## THEM6 (Thioesterase superfamily member 6) in Macaca fascicularis

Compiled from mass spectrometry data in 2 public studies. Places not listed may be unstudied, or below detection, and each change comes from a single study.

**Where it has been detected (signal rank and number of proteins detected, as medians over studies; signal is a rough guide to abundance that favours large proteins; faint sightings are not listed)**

* spinal cord | rank 2000 of 5200 (1 study)
* liver | rank 1900 of 4300 (1 study)
* cerebral cortex | rank 3400 of 5300 (1 study)